Aox4 (Aldehyde oxidase 4) in Mus musculus [Q3TYQ9]

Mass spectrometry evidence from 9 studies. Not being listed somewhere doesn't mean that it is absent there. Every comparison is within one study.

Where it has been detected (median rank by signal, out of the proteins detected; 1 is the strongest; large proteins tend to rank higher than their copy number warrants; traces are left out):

• saliva; #120 of 2700 (1 study)
• forepaw; #460 of 3500 (1 study)
• ear dermis; #580 of 2000 (1 study)
• back skin dermis; #820 of 1900 (1 study)
• back skin; #1600 of 3600 (1 study)
• stomach; #2800 of 7700 (3 studies, 990 to 3100)
• skin; #1600 of 2700 (3 studies, 1500 to 2000)

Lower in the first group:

• old vs young [back skin of mice]: 3x (n=4)

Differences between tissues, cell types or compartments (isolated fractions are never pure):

• cTECs vs mTECs [Mus musculus]: 1.9x lower (n=3)